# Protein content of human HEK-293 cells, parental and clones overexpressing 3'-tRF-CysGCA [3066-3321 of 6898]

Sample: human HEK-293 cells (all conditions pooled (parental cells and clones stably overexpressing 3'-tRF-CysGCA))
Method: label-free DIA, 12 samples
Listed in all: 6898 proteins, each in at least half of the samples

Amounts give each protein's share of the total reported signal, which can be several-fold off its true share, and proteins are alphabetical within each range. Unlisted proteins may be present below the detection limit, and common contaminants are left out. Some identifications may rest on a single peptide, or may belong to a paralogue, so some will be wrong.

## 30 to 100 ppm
AAR2 (Protein AAR2 homolog) [Q9Y312]; ABHD14B (Putative protein-lysine deacylase ABHD14B) [Q96IU4]; ACAP2 (Arf-GAP with coiled-coil, ANK repeat and PH domain-containing protein 2) [Q15057]; ACP2 (Lysosomal acid phosphatase) [P11117]; ACSF2 (Medium-chain acyl-CoA ligase ACSF2, mitochondrial) [Q96CM8]; AGPAT2 (1-acyl-sn-glycerol-3-phosphate acyltransferase beta) [O15120]; AHCYL2 (Adenosylhomocysteinase 3) [Q96HN2]; AHNAK2 (Protein AHNAK2) [Q8IVF2]; AIP (AH receptor-interacting protein) [O00170]; AKAP8 (A-kinase anchor protein 8) [O43823]; AKR1E2 (1,5-anhydro-D-fructose reductase) [Q96JD6]; AMMECR1 (Nuclear protein AMMECR1) [Q9Y4X0]; ANKS1A (Ankyrin repeat and SAM domain-containing protein 1A) [Q92625]; ARFIP2 (Arfaptin-2) [P53365]; ARID3A/ARID3B (AT-rich interactive domain-containing protein 3A) [Q99856]; ATP6V0A2 (V-type proton ATPase 116 kDa subunit a 2) [Q9Y487]; ATP6V1C1 (V-type proton ATPase subunit C 1) [P21283]; ATPAF2 (ATP synthase mitochondrial F1 complex assembly factor 2) [Q8N5M1].
BABAM2 (BRISC and BRCA1-A complex member 2) [Q9NXR7]; BLTP2 (Bridge-like lipid transfer protein family member 2) [Q14667]; BLVRB (Flavin reductase (NADPH)) [P30043]; BPHL (Serine hydrolase BPHL) [Q86WA6]; BRIX1 (Ribosome biogenesis protein BRX1 homolog) [Q8TDN6]; C4BPA (C4b-binding protein alpha chain) [P04003]; CALD1 (Caldesmon) [Q05682]; CARMIL1 (F-actin-uncapping protein LRRC16A) [Q5VZK9]; CCDC22 (Coiled-coil domain-containing protein 22) [O60826]; CCDC93 (Coiled-coil domain-containing protein 93) [Q567U6]; CCDC97 (Coiled-coil domain-containing protein 97) [Q96F63]; CCT6B (T-complex protein 1 subunit zeta-2) [Q92526]; CD99 (CD99 antigen) [P14209]; CDKL3/PRKD1/PRKD3/… (Cyclin-dependent kinase-like 3) [Q8IVW4]; CEP76 (Centrosomal protein of 76 kDa) [Q8TAP6]; CNOT2 (CCR4-NOT transcription complex subunit 2) [Q9NZN8]; COPS7B (COP9 signalosome complex subunit 7b) [Q9H9Q2]; COQ5 (2-methoxy-6-polyprenyl-1,4-benzoquinol methylase, mitochondrial) [Q5HYK3].
CRTC1 (CREB-regulated transcription coactivator 1) [Q6UUV9]; CTNNA2 (Catenin alpha-2) [P26232]; CUTC (Copper homeostasis protein cutC homolog) [Q9NTM9]; CYB5R1 (NADH-cytochrome b5 reductase 1) [Q9UHQ9]; DAG1 (Dystroglycan 1) [Q14118]; DCAF13 (DDB1- and CUL4-associated factor 13) [Q9NV06]; DDX52 (Probable ATP-dependent RNA helicase DDX52) [Q9Y2R4]; DGKA (Diacylglycerol kinase alpha) [P23743]; DHCR7 (7-dehydrocholesterol reductase) [Q9UBM7]; DICER1 (Endoribonuclease Dicer) [Q9UPY3]; DLGAP5 (Disks large-associated protein 5) [Q15398]; DNAJC10 (DnaJ homolog subfamily C member 10) [Q8IXB1]; DNMT3A (DNA (cytosine-5)-methyltransferase 3A) [Q9Y6K1]; EEF1AKMT1 (EEF1A lysine methyltransferase 1) [Q8WVE0]; EFHD2 (EF-hand domain-containing protein D2) [Q96C19]; EIPR1 (EARP and GARP complex-interacting protein 1) [Q53HC9]; ELL (RNA polymerase II elongation factor ELL) [P55199]; EPS15 (Epidermal growth factor receptor substrate 15) [P42566].
ERLIN1 (Erlin-1) [O75477]; ESF1 (ESF1 homolog) [Q9H501]; ESYT2 (Extended synaptotagmin-2) [A0FGR8]; EXOC2 (Exocyst complex component 2) [Q96KP1]; EXOC4 (Exocyst complex component 4) [Q96A65]; EXOC6 (Exocyst complex component 6) [Q8TAG9]; FAM114A2 (Protein FAM114A2) [Q9NRY5]; FAM169A (Soluble lamin-associated protein of 75 kDa) [Q9Y6X4]; FMC1 (Protein FMC1 homolog) [Q96HJ9]; FOXC1 (Forkhead box protein C1) [Q12948]; FOXK1 (Forkhead box protein K1) [P85037]; GALE (UDP-glucose 4-epimerase) [Q14376]; GCA (Grancalcin) [P28676]; GEMIN2 (Gem-associated protein 2) [O14893]; GLDC (Glycine dehydrogenase (decarboxylating), mitochondrial) [P23378]; GLYR1 (Cytokine-like nuclear factor N-PAC) [Q49A26]; GNE (Bifunctional UDP-N-acetylglucosamine 2-epimerase/N-acetylmannosamine kinase) [Q9Y223]; GOLGA5 (Golgin subfamily A member 5) [Q8TBA6].
GOLM2 (Protein GOLM2) [Q6P4E1]; GOLPH3 (Golgi phosphoprotein 3) [Q9H4A6]; GPD1L (Glycerol-3-phosphate dehydrogenase 1-like protein) [Q8N335]; GPN1 (GPN-loop GTPase 1) [Q9HCN4]; GTF3C1 (General transcription factor 3C polypeptide 1) [Q12789]; HAUS6 (HAUS augmin-like complex subunit 6) [Q7Z4H7]; HEATR5B (HEAT repeat-containing protein 5B) [Q9P2D3]; HEXIM2/HEXIM1 (Protein HEXIM2) [Q96MH2]; HIKESHI (Protein Hikeshi) [Q53FT3]; HIRIP3 (HIRA-interacting protein 3) [Q9BW71]; HP1BP3 (Heterochromatin protein 1-binding protein 3) [Q5SSJ5]; HS2ST1 (Heparan sulfate 2-O-sulfotransferase 1) [Q7LGA3]; HSDL1 (Inactive hydroxysteroid dehydrogenase-like protein 1) [Q3SXM5]; IFT27 (Intraflagellar transport protein 27 homolog) [Q9BW83]; ILK (Scaffold protein ILK) [Q13418]; INF2 (Inverted formin-2) [Q27J81]; IRF3 (Interferon regulatory factor 3) [Q14653]; KLHL1/KLHL5/KLHL4 (Kelch-like protein 1) [Q9NR64].
KRI1 (Protein KRI1 homolog) [Q8N9T8]; LACTB2 (Endoribonuclease LACTB2) [Q53H82]; LAMB1 (Laminin subunit beta-1) [P07942]; LAMTOR1 (Ragulator complex protein LAMTOR1) [Q6IAA8]; LCMT1 (Leucine carboxyl methyltransferase 1) [Q9UIC8]; LIN7C (Protein lin-7 homolog C) [Q9NUP9]; LMAN2L (VIP36-like protein) [Q9H0V9]; LRRC1/SCRIB (Leucine-rich repeat-containing protein 1) [Q9BTT6]; LSM1 (U6 snRNA-associated Sm-like protein LSm1) [O15116]; LYN (Tyrosine-protein kinase Lyn) [P07948]; MAP2K2 (Dual specificity mitogen-activated protein kinase kinase 2) [P36507]; MAP7 (Ensconsin) [Q14244]; MBOAT7 (Membrane-bound acylglycerophosphatidylinositol O-acyltransferase MBOAT7) [Q96N66]; MEAF6 (Chromatin modification-related protein MEAF6) [Q9HAF1]; METTL13 (eEF1A lysine and N-terminal methyltransferase) [Q8N6R0]; MFGE8 (Lactadherin) [Q08431]; MINPP1 (Multiple inositol polyphosphate phosphatase 1) [Q9UNW1]; MIOS (GATOR2 complex protein MIOS) [Q9NXC5].
MORC3 (MORC family CW-type zinc finger protein 3) [Q14149]; MPV17L2 (Mpv17-like protein 2) [Q567V2]; MRGBP (MRG/MORF4L-binding protein) [Q9NV56]; MRI1 (Methylthioribose-1-phosphate isomerase) [Q9BV20]; MRM3 (rRNA methyltransferase 3, mitochondrial) [Q9HC36]; MRPL1 (Large ribosomal subunit protein uL1m) [Q9BYD6]; MRPL22 (Large ribosomal subunit protein uL22m) [Q9NWU5]; MRPL28 (Large ribosomal subunit protein bL28m) [Q13084]; MRPL48 (Large ribosomal subunit protein mL48) [Q96GC5]; MRPL53 (Large ribosomal subunit protein mL53) [Q96EL3]; MRPS25 (Small ribosomal subunit protein mS25) [P82663]; MRPS28 (Small ribosomal subunit protein bS1m) [Q9Y2Q9]; MTERF3 (Transcription termination factor 3, mitochondrial) [Q96E29]; MTIF2 (Translation initiation factor IF-2, mitochondrial) [P46199]; MVB12A (Multivesicular body subunit 12A) [Q96EY5]; MYDGF (Myeloid-derived growth factor) [Q969H8]; NDC1 (Nucleoporin NDC1) [Q9BTX1]; NDUFA3 (NADH dehydrogenase [ubiquinone] 1 alpha subcomplex subunit 3) [O95167].
NDUFB7 (NADH dehydrogenase [ubiquinone] 1 beta subcomplex subunit 7) [P17568]; NDUFS4 (NADH dehydrogenase [ubiquinone] iron-sulfur protein 4, mitochondrial) [O43181]; NF1 (Neurofibromin) [P21359]; NIBAN1 (Protein Niban 1) [Q9BZQ8]; NIPBL (Nipped-B-like protein) [Q6KC79]; NLN (Neurolysin, mitochondrial) [Q9BYT8]; NOL10 (Nucleolar protein 10) [Q9BSC4]; NOL9 (Polynucleotide 5'-hydroxyl-kinase NOL9) [Q5SY16]; NOSIP (Nitric oxide synthase-interacting protein) [Q9Y314]; NRF1 (Nuclear respiratory factor 1) [Q16656]; NRM (Nurim) [Q8IXM6]; NSUN3 (tRNA (cytosine(34)-C(5))-methyltransferase, mitochondrial) [Q9H649]; NSUN4 (5-cytosine rRNA methyltransferase NSUN4) [Q96CB9]; NUBPL (Iron-sulfur cluster transfer protein NUBPL) [Q8TB37]; NUP37 (Nucleoporin Nup37) [Q8NFH4]; ODR4 (Protein odr-4 homolog) [Q5SWX8]; ORC2 (Origin recognition complex subunit 2) [Q13416]; ORMDL2/ORMDL1 (ORM1-like protein 2) [Q53FV1].
OSTF1 (Osteoclast-stimulating factor 1) [Q92882]; P3H3 (Prolyl 3-hydroxylase 3) [Q8IVL6]; PAAF1 (Proteasomal ATPase-associated factor 1) [Q9BRP4]; PAK4/PAK5 (Serine/threonine-protein kinase PAK 4) [O96013]; PALLD (Palladin) [Q8WX93]; PAM16 (Mitochondrial import inner membrane translocase subunit TIM16) [Q9Y3D7]; PAN2 (PAN2-PAN3 deadenylation complex catalytic subunit PAN2) [Q504Q3]; PARG (Poly(ADP-ribose) glycohydrolase) [Q86W56]; PBX1/PBX2/PBX3 (Pre-B-cell leukemia transcription factor 1) [P40424]; PCCA (Propionyl-CoA carboxylase alpha chain, mitochondrial) [P05165]; PCF11 (Pre-mRNA cleavage complex 2 protein Pcf11) [O94913]; PEX14 (Peroxisomal membrane protein PEX14) [O75381]; PFDN6 (Prefoldin subunit 6) [O15212]; PHF14 (PHD finger protein 14) [O94880]; PI4K2A (Phosphatidylinositol 4-kinase type 2-alpha) [Q9BTU6]; PIGK (GPI-anchor transamidase) [Q92643]; PIP4K2B (Phosphatidylinositol 5-phosphate 4-kinase type-2 beta) [P78356]; PITHD1 (PITH domain-containing protein 1) [Q9GZP4].
PMM2 (Phosphomannomutase 2) [O15305]; POFUT2 (GDP-fucose protein O-fucosyltransferase 2) [Q9Y2G5]; POLD2 (DNA polymerase delta subunit 2) [P49005]; POLD3 (DNA polymerase delta subunit 3) [Q15054]; POLR2D (DNA-directed RNA polymerase II subunit RPB4) [O15514]; PPA2 (Inorganic pyrophosphatase 2, mitochondrial) [Q9H2U2]; PPCS (Phosphopantothenate--cysteine ligase) [Q9HAB8]; PPIH (Peptidyl-prolyl cis-trans isomerase H) [O43447]; PPP1R14B (Protein phosphatase 1 regulatory subunit 14B) [Q96C90]; PPP2R5B/PPP2R5E/PPP2R5D/… (Serine/threonine-protein phosphatase 2A 56 kDa regulatory subunit beta isoform) [Q15173]; PRPF3 (U4/U6 small nuclear ribonucleoprotein Prp3) [O43395]; PSMD9 (26S proteasome non-ATPase regulatory subunit 9) [O00233]; PTK2 (Focal adhesion kinase 1) [Q05397]; PTRH2 (Peptidyl-tRNA hydrolase 2, mitochondrial) [Q9Y3E5]; PURA (Transcriptional activator protein Pur-alpha) [Q00577]; PYM1 (Partner of Y14 and mago) [Q9BRP8]; RAB27A (Ras-related protein Rab-27A) [P51159]; RBM12B (RNA-binding protein 12B) [Q8IXT5].
RBM27/RBM26 (RNA-binding protein 27) [Q9P2N5]; RBM6/RBM10 (RNA-binding protein 6) [P78332]; RECQL5 (ATP-dependent DNA helicase Q5) [O94762]; RHOG (Rho-related GTP-binding protein RhoG) [P84095]; RIC8B (Chaperone Ric-8B) [Q9NVN3]; RNF181 (E3 ubiquitin-protein ligase RNF181) [Q9P0P0]; RNF25 (E3 ubiquitin-protein ligase RNF25) [Q96BH1]; RPIA (Ribose-5-phosphate isomerase) [P49247]; RPP25L (Ribonuclease P protein subunit p25-like protein) [Q8N5L8]; RPP38 (Ribonuclease P protein subunit p38) [P78345]; RPRD2 (Regulation of nuclear pre-mRNA domain-containing protein 2) [Q5VT52]; RRAGC (Ras-related GTP-binding protein C) [Q9HB90]; RWDD1 (RWD domain-containing protein 1) [Q9H446]; SARM1 (NAD(+) hydrolase SARM1) [Q6SZW1]; SCAPER (S phase cyclin A-associated protein in the endoplasmic reticulum) [Q9BY12]; SCPEP1 (Retinoid-inducible serine carboxypeptidase) [Q9HB40]; SCYL2 (SCY1-like protein 2) [Q6P3W7]; SLC25A21 (Mitochondrial 2-oxodicarboxylate carrier) [Q9BQT8].
SLC4A1AP (Kanadaptin) [Q9BWU0]; SMAD4 (Mothers against decapentaplegic homolog 4) [Q13485]; SMG8 (Nonsense-mediated mRNA decay factor SMG8) [Q8ND04]; SMG9 (Nonsense-mediated mRNA decay factor SMG9) [Q9H0W8]; SNX3 (Sorting nexin-3) [O60493]; SORBS3 (Vinexin) [O60504]; SPAG5 (Sperm-associated antigen 5) [Q96R06]; SPATS2L (SPATS2-like protein) [Q9NUQ6]; SRPK2 (SRSF protein kinase 2) [P78362]; SRR (Serine racemase) [Q9GZT4]; STAU2/STAU1 (Double-stranded RNA-binding protein Staufen homolog 2) [Q9NUL3]; STX4 (Syntaxin-4) [Q12846]; STX8 (Syntaxin-8) [Q9UNK0]; SURF1 (Surfeit locus protein 1) [Q15526]; SWAP70 (Switch-associated protein 70) [Q9UH65]; TAP1 (Antigen peptide transporter 1) [Q03518]; TARS3 (Threonine--tRNA ligase 2, cytoplasmic) [A2RTX5]; TASOR (Protein TASOR) [Q9UK61].
TBC1D13 (TBC1 domain family member 13) [Q9NVG8]; THEM6 (Protein THEM6) [Q8WUY1]; TIMP3 (Metalloproteinase inhibitor 3) [P35625]; TMED8 (Protein TMED8) [Q6PL24]; TMEM214 (Transmembrane protein 214) [Q6NUQ4]; TMEM41A (Transmembrane protein 41A) [Q96HV5]; TMTC3 (Protein O-mannosyl-transferase TMTC3) [Q6ZXV5]; TNFRSF10B (Tumor necrosis factor receptor superfamily member 10B) [O14763]; TP53I3 (Quinone oxidoreductase PIG3) [Q53FA7]; TRAPPC1 (Trafficking protein particle complex subunit 1) [Q9Y5R8]; TRIR (Telomerase RNA component interacting RNase) [Q9BQ61]; TRMT2A (tRNA (uracil-5-)-methyltransferase homolog A) [Q8IZ69]; TRMT61A (tRNA (adenine(58)-N(1))-methyltransferase catalytic subunit TRMT61A) [Q96FX7]; TSNAX (Translin-associated protein X) [Q99598]; TSPAN13 (Tetraspanin-13) [O95857]; TSPO (Translocator protein) [P30536]; UBA5 (Ubiquitin-like modifier-activating enzyme 5) [Q9GZZ9]; UBE2Q1 (Ubiquitin-conjugating enzyme E2 Q1) [Q7Z7E8].
UBE3A (Ubiquitin-protein ligase E3A) [Q05086]; UBFD1 (Ubiquitin domain-containing protein UBFD1) [O14562]; UGT2B4/UGT2B17/UGT2A3/… (UDP-glucuronosyltransferase 2B4) [P06133]; UQCC1 (Ubiquinol-cytochrome c reductase complex assembly factor 1) [Q9NVA1]; URI1 (Unconventional prefoldin RPB5 interactor 1) [O94763]; VAC14 (Protein VAC14 homolog) [Q08AM6]; VARS2 (Valine--tRNA ligase, mitochondrial) [Q5ST30]; VMP1 (Vacuole membrane protein 1) [Q96GC9]; VPS18 (Vacuolar protein sorting-associated protein 18 homolog) [Q9P253]; VPS33B (Vacuolar protein sorting-associated protein 33B) [Q9H267]; VPS36 (Vacuolar protein-sorting-associated protein 36) [Q86VN1]; VPS50 (Syndetin) [Q96JG6]; WASHC5 (WASH complex subunit 5) [Q12768]; WDFY1 (WD repeat and FYVE domain-containing protein 1) [Q8IWB7]; WDR26 (WD repeat-containing protein 26) [Q9H7D7]; WDR33 (pre-mRNA 3' end processing protein WDR33) [Q9C0J8]; WDR44 (WD repeat-containing protein 44) [Q5JSH3]; XAB2 (Pre-mRNA-splicing factor SYF1) [Q9HCS7].
XPO4 (Exportin-4) [Q9C0E2]; ZNF598 (E3 ubiquitin-protein ligase ZNF598) [Q86UK7]; ZNF629 (Zinc finger protein 629) [Q9UEG4]; ZNRD2 (Protein ZNRD2) [O60232].